**10-formyltetrahydrofolate dehydrogenase (alh-3) in Caenorhabditis elegans [G5ECV9]**

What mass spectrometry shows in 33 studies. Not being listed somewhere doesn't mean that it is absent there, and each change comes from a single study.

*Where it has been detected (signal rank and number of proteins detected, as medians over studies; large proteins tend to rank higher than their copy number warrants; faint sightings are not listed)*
dauer larva	#180 of 3100 (1 study)
whole animal	#390 of 4300 (5 studies, 200 to 620)
larva	#350 of 3300 (1 study)
young adult	#500 of 3000 (4 studies, 330 to 660)
whole organism	#580 of 3800 (7 studies, 460 to 820)
whole body (Caenorhabditis elegans with Salmonella enterica)	#180 of 320 (1 study)
whole worm	#530 of 1400 (1 study)
embryo	#650 of 1900 (1 study)
L4 larva	#640 of 1700 (1 study)
whole body	#680 of 1800 (9 studies, middle half 280 to 940)
adult worm	#760 of 2100 (1 study)
gonad	#870 of 2500 (1 study)
intestine	#860 of 2100 (1 study)

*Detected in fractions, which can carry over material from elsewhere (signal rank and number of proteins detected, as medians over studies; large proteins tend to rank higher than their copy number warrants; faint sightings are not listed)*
whole-animal lysate, insoluble fraction	#220 of 2700 (1 study)
whole-animal lysate, soluble fraction	#330 of 4000 (1 study)
whole animal, insoluble fraction	#400 of 3900 (1 study)

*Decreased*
whole daf-2(e1370) mutant Caenorhabditis elegans larvae | L3 larvae (exiting dauer) vs dauer larvae | 2× (n=3)
whole adult C. elegans worms | day 5 vs day 1 of adulthood, wild type | 1.8× (n=4)
whole adult C. elegans worms | day 15 vs day 1 of adulthood, wild type | 1.6× (n=4)

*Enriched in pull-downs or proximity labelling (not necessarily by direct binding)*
immunoprecipitates from wild-type Caenorhabditis elegans at day 5 of adulthood | anti-Lys48-linked polyubiquitin IP vs anti-FLAG control IP | 3.7× (n=3)
streptavidin pull-downs from whole-worm lysates of Caenorhabditis elegans | SUTU-7::TurboID pull-down vs rab-3 promoter TurboID control pull-down | 8.2× (n=3)

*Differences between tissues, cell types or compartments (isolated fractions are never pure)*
Caenorhabditis elegans | gonad vs intestine, tissue pooled from five worms | 2.8× lower (n=4)